Rattus norvegicus Ikbkg, NF-kappa-B essential modulator [Q6TMG5]

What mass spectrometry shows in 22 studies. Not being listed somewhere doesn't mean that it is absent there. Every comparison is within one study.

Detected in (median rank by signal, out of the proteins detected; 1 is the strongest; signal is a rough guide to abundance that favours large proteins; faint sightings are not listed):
  PC12 cells [rank 1400 of 2900 (2 studies, 1100 to 1700)]
  spleen [rank 1600 of 2600 (1 study)]
  INS-1 cells [rank 2400 of 5000 (1 study)]
  INS-1 832/13 cells [rank 2000 of 3200 (1 study)]
  NR8383 cells [rank 2800 of 6000 (1 study)]
  lung [rank 3400 of 7600 (2 studies, 3300 to 3600)]
  primitive heart tube [rank 3400 of 7100 (1 study)]
  thymus [rank 2600 of 3800 (1 study)]
  neurointermediate lobe of pituitary [rank 3800 of 7800 (1 study)]
  cardiomyocytes [rank 2700 of 4000 (1 study)]
  liver [rank 2900 of 4100 (1 study)]
  kidney [rank 3900 of 7300 (3 studies, 3600 to 4700)]
  heart primordium [rank 3900 of 7200 (1 study)]
  INS-1E cells [rank 4700 of 10000 (1 study)]
  heart [rank 3800 of 6400 (3 studies, 1100 to 3900)]
  left atrium [rank 3700 of 5600 (1 study)]
  right atrium [rank 3800 of 5700 (1 study)]
  right ventricle [rank 3700 of 5300 (1 study)]
  bone marrow mesenchymal stromal cells [rank 4600 of 7300 (1 study)]
  cultured neuronal cells [rank 4400 of 6300 (1 study)]

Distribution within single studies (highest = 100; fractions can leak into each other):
  fractions of INS-1E cells: cytoplasm 100, whole 49, nucleus 7, membranes 4

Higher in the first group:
  membrane-enriched fraction of rat L6 myoblast cell line differentiated into myotubes | 1 day of differentiation vs undifferentiated myoblasts | 1.4-fold (n=3)
  membrane-enriched fraction of rat L6 myoblast cell line differentiated into myotubes | 3 days of differentiation vs undifferentiated myoblasts | 1.4-fold (n=3)
  rat PC12 cells (total cell lysate) | ATG5 knockout vs wild type | 3.6-fold (n=3)

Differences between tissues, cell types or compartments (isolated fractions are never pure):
  Rattus norvegicus INS-1E cells | cytoplasm vs total lysate | 1.6-fold higher (n=3)
  Rattus norvegicus INS-1E cells | membrane fraction vs total lysate | 15-fold lower (n=3)
  Rattus norvegicus INS-1E cells | nucleus vs total lysate | 7.4-fold lower (n=3)